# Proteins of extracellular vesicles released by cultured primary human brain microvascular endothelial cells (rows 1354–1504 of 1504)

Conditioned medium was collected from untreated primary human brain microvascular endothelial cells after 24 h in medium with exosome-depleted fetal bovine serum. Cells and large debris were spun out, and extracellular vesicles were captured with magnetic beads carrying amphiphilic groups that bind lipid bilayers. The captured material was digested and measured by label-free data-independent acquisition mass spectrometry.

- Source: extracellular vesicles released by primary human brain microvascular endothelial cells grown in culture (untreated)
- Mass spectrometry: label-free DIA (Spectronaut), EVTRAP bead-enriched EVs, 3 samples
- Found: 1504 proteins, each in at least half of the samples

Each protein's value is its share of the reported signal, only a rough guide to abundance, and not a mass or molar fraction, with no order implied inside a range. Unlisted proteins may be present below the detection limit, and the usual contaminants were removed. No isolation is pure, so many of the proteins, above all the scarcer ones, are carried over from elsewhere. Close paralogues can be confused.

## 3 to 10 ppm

| symbol | protein name | usual location |
| --- | --- | --- |
| ADAM10 | Disintegrin and metalloproteinase domain-containing protein 10 | cell membrane and Golgi |
| AKAP2 |  |  |
| AP1G1 | AP-1 complex subunit gamma-1 | Golgi and cytoplasmic vesicle |
| ARHGAP18 | Rho GTPase-activating protein 18 | cytoplasm |
| ARHGEF1 | Rho guanine nucleotide exchange factor 1 | cytoplasm and membrane |
| ARHGEF7 | Rho guanine nucleotide exchange factor 7 | cell junction and focal adhesion |
| ASL | Argininosuccinate lyase |  |
| ASNS | Asparagine synthetase [glutamine-hydrolyzing] |  |
| ATG3 | Ubiquitin-like-conjugating enzyme ATG3 | cytoplasm |
| BDH2 | Dehydrogenase/reductase SDR family member 6 | cytoplasm |
| BYSL | Bystin | cytoplasm and nucleus |
| CAB39 | Calcium-binding protein 39 | cytoplasm |
| CASP6 | Caspase-6 | cytoplasm and nucleus |
| CAT | Catalase | peroxisome |
| CBR3 | Carbonyl reductase [NADPH] 3 | cytoplasm |
| CCDC12 | Coiled-coil domain-containing protein 12 |  |
| CCDC25 | Coiled-coil domain-containing protein 25 | cell membrane and endomembrane system |
| CHID1 | Chitinase domain-containing protein 1 | secreted and lysosome |
| CHMP4B | Charged multivesicular body protein 4b | cytoplasm and cytosol |
| COL14A1 | Collagen alpha-1(XIV) chain | secreted and extracellular space |
| COPS7B | COP9 signalosome complex subunit 7b | cytoplasm and nucleus |
| COPZ1 | Coatomer subunit zeta-1 | cytoplasm and Golgi |
| CPSF6 | Cleavage and polyadenylation specificity factor subunit 6 | nucleus and nucleoplasm |
| CSDE1 | Cold shock domain-containing protein E1 | cytoplasm and stress granule |
| CXCL1 | Growth-regulated alpha protein | secreted |
| DKC1 | H/ACA ribonucleoprotein complex subunit DKC1 | nucleus and nucleolus |
| DNAJC10 | DnaJ homolog subfamily C member 10 | endoplasmic reticulum |
| DRG1 | Developmentally-regulated GTP-binding protein 1 | nucleus and cytoplasm |
| EBNA1BP2 | Probable rRNA-processing protein EBP2 | nucleus and nucleolus |
| EIF2B1 | Translation initiation factor eIF2B subunit alpha | cytoplasm and cytosol |
| EIF4G1 | Eukaryotic translation initiation factor 4 gamma 1 | cytoplasm and nucleus |
| ELOB | Elongin-B | nucleus |
| ELOC | Elongin-C | nucleus |
| EPB41L3 | Band 4.1-like protein 3 | cytoplasm and cytoskeleton |
| F11 | Coagulation factor XI | secreted |
| F11R | Junctional adhesion molecule A | cell junction and tight junction |
| FADD | FAS-associated death domain protein | cytoplasm |
| FNTB | Protein farnesyltransferase subunit beta |  |
| FUBP3 | Far upstream element-binding protein 3 | nucleus |
| G3BP2 | Ras GTPase-activating protein-binding protein 2 | cytoplasm and stress granule |
| GABARAP | Gamma-aminobutyric acid receptor-associated protein | cytoplasmic vesicle and autophagosome membrane |
| GALNT10 | Polypeptide N-acetylgalactosaminyltransferase 10 | Golgi |
| HMCN2 | Hemicentin-2 | secreted and extracellular space |
| HMGB3 | High mobility group protein B3 | nucleus and chromosome |
| HSPBP1 | Hsp70-binding protein 1 |  |
| IGF2BP1 | Insulin-like growth factor 2 mRNA-binding protein 1 | nucleus and cytoplasm |
| IGF2BP2 | Insulin-like growth factor 2 mRNA-binding protein 2 | nucleus and cytoplasm |
| IMMT | MICOS complex subunit MIC60 | mitochondrion |
| ITGA6 | Integrin alpha-6 | cell membrane |
| ITGB3 | Integrin beta-3 | cell membrane and cell projection |
| LIMA1 | LIM domain and actin-binding protein 1 | cytoplasm and cell junction |
| LRPPRC | Leucine-rich PPR motif-containing protein, mitochondrial | mitochondrion and nucleus |
| LYZ | Lysozyme C | secreted |
| MCM4 | DNA replication licensing factor MCM4 | nucleus and chromosome |
| ME2 | NAD-dependent malic enzyme, mitochondrial | mitochondrion |
| MFNG | Beta-1,3-N-acetylglucosaminyltransferase manic fringe | Golgi |
| MOGS | Mannosyl-oligosaccharide glucosidase | endoplasmic reticulum |
| MRI1 | Methylthioribose-1-phosphate isomerase | nucleus and cytoplasm |
| MTAP | S-methyl-5'-thioadenosine phosphorylase | cytoplasm and nucleus |
| MYLK | Myosin light chain kinase, smooth muscle | cytoplasm and cell projection |
| NAA10 | N-alpha-acetyltransferase 10 | cytoplasm and nucleus |
| NIPSNAP3A | Protein NipSnap homolog 3A | cytoplasm and cytosol |
| NLE1 | Notchless protein homolog 1 | nucleus and nucleolus |
| NRCAM | Neuronal cell adhesion molecule | cell membrane and cell projection |
| NSUN2 | RNA cytosine C(5)-methyltransferase NSUN2 | nucleus and nucleolus |
| NXN | Nucleoredoxin | cytoplasm and cytosol |
| P4HA1 | Prolyl 4-hydroxylase subunit alpha-1 | endoplasmic reticulum |
| PAAF1 | Proteasomal ATPase-associated factor 1 |  |
| PALMD | Palmdelphin | cytoplasm and cell projection |
| PAXX | Protein PAXX | nucleus and chromosome |
| PCYOX1 | Prenylcysteine oxidase 1 | lysosome |
| PDAP1 | 28 kDa heat- and acid-stable phosphoprotein |  |
| PITPNA | Phosphatidylinositol transfer protein alpha isoform | cytoplasm and nucleus |
| PITRM1 | Presequence protease, mitochondrial | mitochondrion |
| PLXNA1 | Plexin-A1 | cell membrane |
| PNN | Pinin | nucleus and cell junction |
| PPP1R18 | Phostensin | cytoplasm and cytoskeleton |
| PROCR | Endothelial protein C receptor | membrane |
| PSMG2 | Proteasome assembly chaperone 2 | nucleus |
| PTGFRN | Prostaglandin F2 receptor negative regulator | endoplasmic reticulum and Golgi |
| PWP1 | Periodic tryptophan protein 1 homolog | nucleus and nucleolus |
| RGS10 | Regulator of G-protein signaling 10 | cytoplasm and cytosol |
| RPA1 | Replication protein A 70 kDa DNA-binding subunit | nucleus and pml body |
| RPP30 | Ribonuclease P protein subunit p30 | nucleus and nucleolus |
| SDHA | Succinate dehydrogenase [ubiquinone] flavoprotein subunit, mitochondrial | mitochondrion |
| SEC23B | Protein transport protein Sec23B | cytoplasmic vesicle and copii-coated vesicle membrane |
| SF3A3 | Splicing factor 3A subunit 3 | nucleus |
| SLC25A6 | ADP/ATP translocase 3 | mitochondrion and membrane |
| SLC44A1 | Choline transporter-like protein 1 | cell membrane and mitochondrion |
| SNX12 | Sorting nexin-12 | membrane |
| SPOCK2 | Testican-2 | secreted and extracellular space |
| SQSTM1 | Sequestosome-1 | cytoplasmic vesicle and autophagosome |
| SRPRA | Signal recognition particle receptor subunit alpha | endoplasmic reticulum |
| STXBP1 | Syntaxin-binding protein 1 | cytoplasm and cytosol |
| TCEA1 | Transcription elongation factor A protein 1 | nucleus |
| TCERG1 | Transcription elongation regulator 1 | nucleus |
| TGFB1 | Transforming growth factor beta-1 proprotein | secreted and extracellular space |
| TGOLN2 | Trans-Golgi network integral membrane protein 2 | cell membrane and Golgi |
| THUMPD1 | THUMP domain-containing protein 1 |  |
| TMED10 | Transmembrane emp24 domain-containing protein 10 | endoplasmic reticulum and Golgi |
| TRMT1 | tRNA (guanine(26)-N(2))-dimethyltransferase | mitochondrion and nucleus |
| TSNAX | Translin-associated protein X | cytoplasm and perinuclear region |
| UQCRC2 | Cytochrome b-c1 complex subunit 2, mitochondrial | mitochondrion |
| WDR5 | WD repeat-containing protein 5 | nucleus |
| XPO7 | Exportin-7 | cytoplasm and nucleus |
| YTHDF3 | YTH domain-containing family protein 3 | cytoplasm and cytosol |
| ZNF185 | Zinc finger protein 185 | cytoplasm and cytoskeleton |
| ZNF207 | BUB3-interacting and GLEBS motif-containing protein ZNF207 | nucleus and chromosome |

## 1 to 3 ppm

| gene | description | usual location |
| --- | --- | --- |
| ABLIM1 | Actin-binding LIM protein 1 | cytoplasm and cytoskeleton |
| ACIN1 | Apoptotic chromatin condensation inducer in the nucleus | nucleus and nucleoplasm |
| ATP5MG | ATP synthase F(0) complex subunit g, mitochondrial | mitochondrion |
| CD2AP | CD2-associated protein | cytoplasm and cytoskeleton |
| CRYZ | Quinone oxidoreductase | cytoplasm |
| DEFA1/DEFA3 | Neutrophil defensin 1 | secreted |
| DENR | Density-regulated protein | cytoplasm |
| DPY30 | Protein dpy-30 homolog | nucleus and Golgi |
| ECE1 | Endothelin-converting enzyme 1 | cell membrane |
| EIF2AK2 | Interferon-induced, double-stranded RNA-activated protein kinase | cytoplasm and nucleus |
| FAM120A | Constitutive coactivator of PPAR-gamma-like protein 1 | cytoplasm and cell membrane |
| GCN1 | Stalled ribosome sensor GCN1 | cytoplasm |
| GPD1 | Glycerol-3-phosphate dehydrogenase [NAD(+)], cytoplasmic | cytoplasm |
| HMGCS1 | Hydroxymethylglutaryl-CoA synthase, cytoplasmic | cytoplasm |
| LONP1 | Lon protease homolog, mitochondrial | mitochondrion |
| LRRC47 | Leucine-rich repeat-containing protein 47 |  |
| LSM4 | U6 snRNA-associated Sm-like protein LSm4 | nucleus |
| MKI67 | Proliferation marker protein Ki-67 | chromosome and nucleus |
| MYO6 | Unconventional myosin-VI | Golgi and nucleus |
| NDUFA5 | NADH dehydrogenase [ubiquinone] 1 alpha subcomplex subunit 5 | mitochondrion |
| NDUFS6 | NADH dehydrogenase [ubiquinone] iron-sulfur protein 6, mitochondrial | mitochondrion |
| NUP93 | Nuclear pore complex protein Nup93 | nucleus and nuclear pore complex |
| OGFR | Opioid growth factor receptor | cytoplasm and nucleus |
| PDGFD | Platelet-derived growth factor D | secreted |
| PI3 | Elafin | secreted |
| PMPCA | Mitochondrial-processing peptidase subunit alpha | mitochondrion |
| POGLUT3 | Protein O-glucosyltransferase 3 | endoplasmic reticulum |
| POLR2H | DNA-directed RNA polymerases I, II, and III subunit RPABC3 | nucleus and nucleolus |
| PPP4R2 | Serine/threonine-protein phosphatase 4 regulatory subunit 2 | cytoplasm and cytoskeleton |
| RRAGC/RRAGD | Ras-related GTP-binding protein C | cytoplasm and nucleus |
| S100A1 | Protein S100-A1 | cytoplasm and sarcoplasmic reticulum |
| SAE1 | SUMO-activating enzyme subunit 1 | nucleus |
| SCARF2 | Scavenger receptor class F member 2 | membrane |
| SELENOF | Selenoprotein F | endoplasmic reticulum |
| SLC3A2 | Amino acid transporter heavy chain SLC3A2 | apical cell membrane and cell membrane |
| SRRT | Serrate RNA effector molecule homolog | nucleus and nucleoplasm |
| STXBP2 | Syntaxin-binding protein 2 |  |
| TKFC | Triokinase/FMN cyclase |  |
| TMEM59 | Transmembrane protein 59 | late endosome membrane and lysosome |
| TOR1AIP1 | Torsin-1A-interacting protein 1 | nucleus |
| U2AF1 | Splicing factor U2AF 35 kDa subunit | nucleus |
| UBQLN2 | Ubiquilin-2 | cytoplasm and nucleus |

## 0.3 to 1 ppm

| gene | protein | usual location |
| --- | --- | --- |
| NOMO1 | BOS complex subunit NOMO1 | endoplasmic reticulum |